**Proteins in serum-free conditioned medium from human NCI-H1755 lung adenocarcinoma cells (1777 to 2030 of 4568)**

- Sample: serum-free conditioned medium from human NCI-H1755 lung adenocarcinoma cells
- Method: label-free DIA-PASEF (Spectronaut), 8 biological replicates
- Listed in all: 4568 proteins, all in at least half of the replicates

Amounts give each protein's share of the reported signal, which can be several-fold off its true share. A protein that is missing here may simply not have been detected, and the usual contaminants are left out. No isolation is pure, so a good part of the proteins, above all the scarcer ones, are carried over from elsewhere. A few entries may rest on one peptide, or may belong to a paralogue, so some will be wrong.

| gene | protein | share (ppm) | detected in |
| --- | --- | --- | --- |
| SMAP | Small acidic protein | 58 | 8/8 |
| RPE | Ribulose-phosphate 3-epimerase | 58 | 8/8 |
| SLC2A1 | Solute carrier family 2, facilitated glucose transporter member 1 | 58 | 8/8 |
| POFUT1 | GDP-fucose protein O-fucosyltransferase 1 | 58 | 8/8 |
| BRCC3 | Lys-63-specific deubiquitinase BRCC36 | 58 | 8/8 |
| DCUN1D1 | DCN1-like protein 1 | 58 | 8/8 |
| ARF4 | ADP-ribosylation factor 4 | 58 | 8/8 |
| SDSL | Serine dehydratase-like | 58 | 8/8 |
| P4HA1 | Prolyl 4-hydroxylase subunit alpha-1 | 58 | 8/8 |
| SUPT5H | Transcription elongation factor SPT5 | 58 | 8/8 |
| PITPNA | Phosphatidylinositol transfer protein alpha isoform | 58 | 8/8 |
| WASL | Actin nucleation-promoting factor WASL | 58 | 8/8 |
| PDE3A | cGMP-inhibited 3',5'-cyclic phosphodiesterase 3A | 58 | 4/8 |
| PPM1B | Protein phosphatase 1B | 58 | 8/8 |
| HTATSF1 | 17S U2 SnRNP complex component HTATSF1 | 58 | 8/8 |
| COX16 | Cytochrome c oxidase assembly protein COX16 homolog, mitochondrial | 58 | 8/8 |
| MAP7D1 | MAP7 domain-containing protein 1 | 58 | 8/8 |
| IDI1 | Isopentenyl-diphosphate Delta-isomerase 1 | 58 | 8/8 |
| DRG1 | Developmentally-regulated GTP-binding protein 1 | 58 | 8/8 |
| COCH | Cochlin | 58 | 8/8 |
| NDUFAF2 | NADH dehydrogenase [ubiquinone] 1 alpha subcomplex assembly factor 2 | 58 | 8/8 |
| TPX2 | Targeting protein for Xklp2 | 58 | 8/8 |
| CKB | Creatine kinase B-type | 58 | 8/8 |
| CBFB | Core-binding factor subunit beta | 58 | 8/8 |
| EMD | Emerin | 58 | 8/8 |
| PNPT1 | Polyribonucleotide nucleotidyltransferase 1, mitochondrial | 57 | 8/8 |
| FLYWCH2 | FLYWCH family member 2 | 57 | 8/8 |
| SEC24A | Protein transport protein Sec24A | 57 | 8/8 |
| CAT | Catalase | 57 | 8/8 |
| RPLP1 | Large ribosomal subunit protein P1 | 57 | 8/8 |
| B3GAT3 | Galactosylgalactosylxylosylprotein 3-beta-glucuronosyltransferase 3 | 57 | 8/8 |
| XPO7 | Exportin-7 | 57 | 8/8 |
| SNRNP40 | U5 small nuclear ribonucleoprotein 40 kDa protein | 57 | 8/8 |
| CTSV | Cathepsin L2 | 57 | 6/8 |
| OS9 | Protein OS-9 | 57 | 8/8 |
| C2orf49 | Ashwin | 57 | 7/8 |
| GFM1 | Elongation factor G, mitochondrial | 57 | 8/8 |
| DNAJB1 | DnaJ homolog subfamily B member 1 | 57 | 8/8 |
| TBCD | Tubulin-specific chaperone D | 57 | 8/8 |
| EPS15 | Epidermal growth factor receptor substrate 15 | 57 | 8/8 |
| SUCLG1 | Succinate--CoA ligase [ADP/GDP-forming] subunit alpha, mitochondrial | 57 | 8/8 |
| DIABLO | Diablo IAP-binding mitochondrial protein | 56 | 8/8 |
| HSPA13 | Heat shock 70 kDa protein 13 | 56 | 8/8 |
| PRPSAP2 | Phosphoribosyl pyrophosphate synthase-associated protein 2 | 56 | 8/8 |
| GFPT2 | Glutamine--fructose-6-phosphate aminotransferase [isomerizing] 2 | 56 | 5/8 |
| ANXA6 | Annexin A6 | 56 | 8/8 |
| NOP2 | 28S rRNA (cytosine(4447)-C(5))-methyltransferase | 56 | 8/8 |
| SPP2 | Secreted phosphoprotein 24 | 56 | 6/8 |
| NPTX1 | Neuronal pentraxin-1 | 56 | 8/8 |
| PDE12 | 2',5'-phosphodiesterase 12 | 56 | 8/8 |
| UBE2T | Ubiquitin-conjugating enzyme E2 T | 56 | 8/8 |
| PABPN1 | Polyadenylate-binding protein 2 | 56 | 8/8 |
| GDF15 | Growth/differentiation factor 15 | 56 | 6/8 |
| SWAP70 | Switch-associated protein 70 | 56 | 8/8 |
| RPL18A | Large ribosomal subunit protein eL20 | 56 | 8/8 |
| NT5C3A | Cytosolic 5'-nucleotidase 3A | 56 | 8/8 |
| ZFAND1 | AN1-type zinc finger protein 1 | 56 | 7/8 |
| ASDURF | ASNSD1 upstream open reading frame protein | 56 | 8/8 |
| CUL1 | Cullin-1 | 56 | 8/8 |
| GEMIN5 | Gem-associated protein 5 | 56 | 8/8 |
| LOX | Protein-lysine 6-oxidase | 56 | 8/8 |
| FTO | Alpha-ketoglutarate-dependent dioxygenase FTO | 55 | 8/8 |
| BCL7C | B-cell CLL/lymphoma 7 protein family member C | 55 | 8/8 |
| CYFIP1 | Cytoplasmic FMR1-interacting protein 1 | 55 | 8/8 |
| ADAM17 | Disintegrin and metalloproteinase domain-containing protein 17 | 55 | 8/8 |
| EFNA5 | Ephrin-A5 | 55 | 8/8 |
| CCDC9 | Coiled-coil domain-containing protein 9 | 55 | 8/8 |
| SMC3 | Structural maintenance of chromosomes protein 3 | 55 | 8/8 |
| RTN3 | Reticulon-3 | 55 | 7/8 |
| SLAIN2 | SLAIN motif-containing protein 2 | 55 | 8/8 |
| MORF4L2 | Mortality factor 4-like protein 2 | 55 | 8/8 |
| ZC3H15 | Zinc finger CCCH domain-containing protein 15 | 55 | 8/8 |
| EFEMP2 | EGF-containing fibulin-like extracellular matrix protein 2 | 55 | 8/8 |
| RPL24 | Large ribosomal subunit protein eL24 | 55 | 7/8 |
| NUDT1 | Oxidized purine nucleoside triphosphate hydrolase | 55 | 8/8 |
| DIS3L2 | DIS3-like exonuclease 2 | 55 | 8/8 |
| PHAX | Phosphorylated adapter RNA export protein | 55 | 8/8 |
| LYPD6B | Ly6/PLAUR domain-containing protein 6B | 55 | 6/8 |
| TPP2 | Tripeptidyl-peptidase 2 | 55 | 8/8 |
| CAB39 | Calcium-binding protein 39 | 54 | 8/8 |
| SURF4 | Surfeit locus protein 4 | 54 | 5/8 |
| CAP2 | Adenylyl cyclase-associated protein 2 | 54 | 8/8 |
| GPS1 | COP9 signalosome complex subunit 1 | 54 | 8/8 |
| AMZ2 | Archaemetzincin-2 | 54 | 8/8 |
| MTA2 | Metastasis-associated protein MTA2 | 54 | 8/8 |
| SNCA | Alpha-synuclein | 54 | 8/8 |
| CRIM1 | Cysteine-rich motor neuron 1 protein | 54 | 8/8 |
| ISG15 | Ubiquitin-like protein ISG15 | 54 | 8/8 |
| THBS3 | Thrombospondin-3 | 54 | 8/8 |
| GNB1 | Guanine nucleotide-binding protein G(I)/G(S)/G(T) subunit beta-1 | 54 | 8/8 |
| FHIT | Bis(5'-adenosyl)-triphosphatase | 54 | 7/8 |
| GOSR2 | Golgi SNAP receptor complex member 2 | 54 | 8/8 |
| ZFR | Zinc finger RNA-binding protein | 54 | 8/8 |
| NOLC1 | Nucleolar and coiled-body phosphoprotein 1 | 54 | 8/8 |
| FXN | Frataxin, mitochondrial | 54 | 8/8 |
| MLEC | Malectin | 54 | 8/8 |
| RBM3 | RNA-binding protein 3 | 54 | 8/8 |
| LUM | Lumican | 54 | 8/8 |
| YLPM1 | YLP motif-containing protein 1 | 54 | 8/8 |
| COPS5 | COP9 signalosome complex subunit 5 | 54 | 8/8 |
| PPP1CC | Serine/threonine-protein phosphatase PP1-gamma catalytic subunit | 53 | 8/8 |
| TSSC4 | U5 small nuclear ribonucleoprotein TSSC4 | 53 | 7/8 |
| GAR1 | H/ACA ribonucleoprotein complex subunit 1 | 53 | 7/8 |
| CCBE1 | Collagen and calcium-binding EGF domain-containing protein 1 | 53 | 8/8 |
| AP3B1 | AP-3 complex subunit beta-1 | 53 | 8/8 |
| NXT2 | NTF2-related export protein 2 | 53 | 8/8 |
| WDR82 | WD repeat-containing protein 82 | 53 | 8/8 |
| NUP50 | Nuclear pore complex protein Nup50 | 53 | 8/8 |
| TAPBP | Tapasin | 53 | 8/8 |
| CHMP2A | Charged multivesicular body protein 2a | 53 | 8/8 |
| DNAJA3 | DnaJ homolog subfamily A member 3, mitochondrial | 53 | 7/8 |
| GALK1 | Galactokinase | 53 | 8/8 |
| MARCKSL1 | MARCKS-related protein | 53 | 8/8 |
| PMM1 | Phosphomannomutase 1 | 53 | 6/8 |
| NFYC | Nuclear transcription factor Y subunit gamma | 53 | 8/8 |
| HERC4 | Probable E3 ubiquitin-protein ligase HERC4 | 53 | 8/8 |
| PREPL | Prolyl endopeptidase-like | 53 | 8/8 |
| TXN2 | Thioredoxin, mitochondrial | 53 | 8/8 |
| SSU72 | RNA polymerase II subunit A C-terminal domain phosphatase SSU72 | 53 | 8/8 |
| UBE2Z | Ubiquitin-conjugating enzyme E2 Z | 52 | 8/8 |
| HMGN4 | High mobility group nucleosome-binding domain-containing protein 4 | 52 | 8/8 |
| CDC5L | Cell division cycle 5-like protein | 52 | 8/8 |
| SMARCA5 | SWI/SNF-related matrix-associated actin-dependent regulator of chromatin subfamily A member 5 | 52 | 8/8 |
| GRWD1 | Glutamate-rich WD repeat-containing protein 1 | 52 | 8/8 |
| MAP3K20 | Mitogen-activated protein kinase kinase kinase 20 | 52 | 8/8 |
| ASNS | Asparagine synthetase [glutamine-hydrolyzing] | 52 | 8/8 |
| CAD | Multifunctional protein CAD | 52 | 8/8 |
| CARD19 | Caspase recruitment domain-containing protein 19 | 52 | 8/8 |
| SRA1 | Steroid receptor RNA activator 1 | 52 | 8/8 |
| CKS1B | Cyclin-dependent kinases regulatory subunit 1 | 52 | 8/8 |
| ALDH7A1 | Alpha-aminoadipic semialdehyde dehydrogenase | 52 | 8/8 |
| HDAC1 | Histone deacetylase 1 | 52 | 8/8 |
| NUDT19 | Acyl-coenzyme A diphosphatase NUDT19 | 52 | 8/8 |
| SCRIB | Protein scribble homolog | 52 | 8/8 |
| CCAR2 | Cell cycle and apoptosis regulator protein 2 | 52 | 8/8 |
| CCDC43 | Coiled-coil domain-containing protein 43 | 52 | 8/8 |
| CD2BP2 | CD2 antigen cytoplasmic tail-binding protein 2 | 52 | 8/8 |
| MZT2B/MZT2A | Mitotic-spindle organizing protein 2B | 52 | 7/8 |
| SNAP25 | Synaptosomal-associated protein 25 | 52 | 8/8 |
| FABP1 | Fatty acid-binding protein, liver | 52 | 8/8 |
| AP3D1 | AP-3 complex subunit delta-1 | 52 | 8/8 |
| SEMA3A | Semaphorin-3A | 52 | 6/8 |
| PMPCB | Mitochondrial-processing peptidase subunit beta | 52 | 8/8 |
| NMI | N-myc-interactor | 52 | 8/8 |
| RRAGC | Ras-related GTP-binding protein C | 51 | 8/8 |
| SEMA6B | Semaphorin-6B | 51 | 7/8 |
| HSD17B8 | (3R)-3-hydroxyacyl-CoA dehydrogenase | 51 | 8/8 |
| BPIFB1 | BPI fold-containing family B member 1 | 51 | 7/8 |
| MCFD2 | Multiple coagulation factor deficiency protein 2 | 51 | 8/8 |
| CNN3 | Calponin-3 | 51 | 8/8 |
| ADO | 2-aminoethanethiol dioxygenase | 51 | 8/8 |
| PSME3 | Proteasome activator complex subunit 3 | 51 | 8/8 |
| VPS4B | Vacuolar protein sorting-associated protein 4B | 51 | 8/8 |
| TSKU | Tsukushi | 51 | 8/8 |
| BTF3 | Transcription factor BTF3 | 51 | 8/8 |
| KIFBP | KIF-binding protein | 51 | 8/8 |
| VTI1B | Vesicle transport through interaction with t-SNAREs homolog 1B | 51 | 8/8 |
| GPKOW | G-patch domain and KOW motifs-containing protein | 51 | 8/8 |
| STX12 | Syntaxin-12 | 51 | 8/8 |
| COPS6 | COP9 signalosome complex subunit 6 | 51 | 8/8 |
| RAC2 | Ras-related C3 botulinum toxin substrate 2 | 51 | 7/8 |
| EBNA1BP2 | Probable rRNA-processing protein EBP2 | 51 | 8/8 |
| CHERP | Calcium homeostasis endoplasmic reticulum protein | 51 | 8/8 |
| ADD3 | Gamma-adducin | 51 | 8/8 |
| PTPN12 | Tyrosine-protein phosphatase non-receptor type 12 | 51 | 8/8 |
| NAA20 | N-alpha-acetyltransferase 20 | 51 | 8/8 |
| CNOT3 | CCR4-NOT transcription complex subunit 3 | 51 | 8/8 |
| BAX | Apoptosis regulator BAX | 51 | 8/8 |
| RRP9 | U3 small nucleolar RNA-interacting protein 2 | 51 | 8/8 |
| PPP1R9B | Neurabin-2 | 51 | 8/8 |
| SLC30A1 | Proton-coupled zinc antiporter SLC30A1 | 51 | 8/8 |
| KPNA4 | Importin subunit alpha-3 | 51 | 8/8 |
| GLRX5 | Glutaredoxin-related protein 5, mitochondrial | 51 | 8/8 |
| CETN2 | Centrin-2 | 51 | 8/8 |
| PCDH11X/PCDH11Y | Protocadherin-11 X-linked | 51 | 4/8 |
| SRSF6 | Serine/arginine-rich splicing factor 6 | 50 | 8/8 |
| EHBP1L1 | EH domain-binding protein 1-like protein 1 | 50 | 8/8 |
| TJP1 | Tight junction protein 1 | 50 | 8/8 |
| CSDE1 | Cold shock domain-containing protein E1 | 50 | 8/8 |
| USP4 | Ubiquitin carboxyl-terminal hydrolase 4 | 50 | 8/8 |
| GNPNAT1 | Glucosamine 6-phosphate N-acetyltransferase | 50 | 8/8 |
| SMU1 | WD40 repeat-containing protein SMU1 | 50 | 8/8 |
| GET3 | ATPase GET3 | 50 | 8/8 |
| PAXX | Protein PAXX | 50 | 8/8 |
| SYNGR2 | Synaptogyrin-2 | 50 | 7/8 |
| PLS1 | Plastin-1 | 50 | 8/8 |
| GALNS | N-acetylgalactosamine-6-sulfatase | 50 | 8/8 |
| ATF6B | Cyclic AMP-dependent transcription factor ATF-6 beta | 50 | 7/8 |
| RPA3 | Replication protein A 14 kDa subunit | 50 | 8/8 |
| SMARCB1 | SWI/SNF-related matrix-associated actin-dependent regulator of chromatin subfamily B member 1 | 50 | 8/8 |
| GNA11 | Guanine nucleotide-binding protein subunit alpha-11 | 50 | 8/8 |
| NAPRT | Nicotinate phosphoribosyltransferase | 50 | 8/8 |
| MOB1B/MOB1A | MOB kinase activator 1B | 50 | 8/8 |
| KPNA1 | Importin subunit alpha-5 | 50 | 8/8 |
| PAK2 | Serine/threonine-protein kinase PAK 2 | 50 | 8/8 |
| PPID | Peptidyl-prolyl cis-trans isomerase D | 50 | 8/8 |
| YTHDF3 | YTH domain-containing family protein 3 | 50 | 8/8 |
| DNMT1 | DNA (cytosine-5)-methyltransferase 1 | 50 | 8/8 |
| TUBB3 | Tubulin beta-3 chain | 49 | 8/8 |
| S100P | Protein S100-P | 49 | 8/8 |
| CNTN1 | Contactin-1 | 49 | 8/8 |
| SNAP29 | Synaptosomal-associated protein 29 | 49 | 8/8 |
| FLNC | Filamin-C | 49 | 8/8 |
| SUCLG2 | Succinate--CoA ligase [GDP-forming] subunit beta, mitochondrial | 49 | 8/8 |
| GTF2F1 | General transcription factor IIF subunit 1 | 49 | 8/8 |
| UBXN7 | UBX domain-containing protein 7 | 49 | 8/8 |
| VPS28 | Vacuolar protein sorting-associated protein 28 homolog | 49 | 8/8 |
| LRPAP1 | Alpha-2-macroglobulin receptor-associated protein | 49 | 8/8 |
| IRF2BP2 | Interferon regulatory factor 2-binding protein 2 | 49 | 8/8 |
| ST3GAL2 | CMP-N-acetylneuraminate-beta-galactosamide-alpha-2,3-sialyltransferase 2 | 49 | 8/8 |
| COPS7B | COP9 signalosome complex subunit 7b | 49 | 8/8 |
| NAA50 | N-alpha-acetyltransferase 50 | 49 | 8/8 |
| LAMB3 | Laminin subunit beta-3 | 49 | 8/8 |
| MELTF | Melanotransferrin | 49 | 8/8 |
| PPP6C | Serine/threonine-protein phosphatase 6 catalytic subunit | 49 | 8/8 |
| RPS6KA3 | Ribosomal protein S6 kinase alpha-3 | 49 | 8/8 |
| BRD3 | Bromodomain-containing protein 3 | 49 | 8/8 |
| BAG3 | BAG family molecular chaperone regulator 3 | 49 | 8/8 |
| KMT2A | Histone-lysine N-methyltransferase 2A | 49 | 7/8 |
| STAM2 | Signal transducing adapter molecule 2 | 49 | 8/8 |
| RNF214 | RING finger protein 214 | 49 | 8/8 |
| CSNK1D | Casein kinase I isoform delta | 49 | 8/8 |
| MFGE8 | Lactadherin | 49 | 8/8 |
| PPM1F | Protein phosphatase 1F | 49 | 8/8 |
| WIPF2 | WAS/WASL-interacting protein family member 2 | 48 | 8/8 |
| MAN2B1 | Lysosomal alpha-mannosidase | 48 | 8/8 |
| ABI3BP | Target of Nesh-SH3 | 48 | 8/8 |
| TIMM9 | Mitochondrial import inner membrane translocase subunit Tim9 | 48 | 8/8 |
| RTBDN | Retbindin | 48 | 4/8 |
| POLR2A | DNA-directed RNA polymerase II subunit RPB1 | 48 | 8/8 |
| LIPA | Lysosomal acid lipase/cholesteryl ester hydrolase | 48 | 8/8 |
| GPC6 | Glypican-6 | 48 | 8/8 |
| PUS7 | Pseudouridylate synthase 7 homolog | 48 | 8/8 |
| ACADM | Medium-chain specific acyl-CoA dehydrogenase, mitochondrial | 48 | 8/8 |
| UBXN4 | UBX domain-containing protein 4 | 48 | 8/8 |
| ZC3HAV1 | Zinc finger CCCH-type antiviral protein 1 | 48 | 8/8 |
| UBAP2L | Ubiquitin-associated protein 2-like | 48 | 8/8 |
| SNAP23 | Synaptosomal-associated protein 23 | 48 | 8/8 |
| PLAUR | Urokinase plasminogen activator surface receptor | 48 | 8/8 |
| FLII | Protein flightless-1 homolog | 48 | 8/8 |
| TK1 | Thymidine kinase, cytosolic | 48 | 8/8 |
| KGD4 | Alpha-ketoglutarate dehydrogenase component 4 | 48 | 8/8 |
| TNFRSF21 | Tumor necrosis factor receptor superfamily member 21 | 48 | 6/8 |
| CEBPB | CCAAT/enhancer-binding protein beta | 48 | 8/8 |
| CUL3 | Cullin-3 | 48 | 8/8 |
| LHPP | Phospholysine phosphohistidine inorganic pyrophosphate phosphatase | 48 | 8/8 |
| NLE1 | Notchless protein homolog 1 | 48 | 8/8 |
| NHERF2 | Na(+)/H(+) exchange regulatory cofactor NHE-RF2 | 48 | 8/8 |
| RAB4B | Ras-related protein Rab-4B | 48 | 4/8 |
| LRBA | Lipopolysaccharide-responsive and beige-like anchor protein | 48 | 8/8 |
| TP53RK | EKC/KEOPS complex subunit TP53RK | 48 | 8/8 |
| MDC1 | Mediator of DNA damage checkpoint protein 1 | 48 | 8/8 |
| CWC27 | Spliceosome-associated protein CWC27 homolog | 48 | 8/8 |
| ANXA11 | Annexin A11 | 48 | 8/8 |